## Rattus norvegicus Rps6kb2, non-specific serine/threonine protein kinase

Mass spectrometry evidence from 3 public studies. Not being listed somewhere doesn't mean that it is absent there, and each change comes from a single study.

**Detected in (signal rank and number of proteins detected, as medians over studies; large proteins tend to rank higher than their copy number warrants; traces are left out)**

  heart: #4400 of 6500 (2 studies, 4300 to 4500)
  INS-1E cells: #5600 of 10000 (1 study)

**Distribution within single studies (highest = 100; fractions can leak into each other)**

  fractions of INS-1E cells: cytoplasm 100, whole 39, nucleus 10, membranes 8

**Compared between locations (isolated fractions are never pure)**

  Rattus norvegicus INS-1E cells | cytoplasm vs total lysate | 1.7× higher (n=3)
  Rattus norvegicus INS-1E cells | membrane fraction vs total lysate | 5.4× lower (n=3)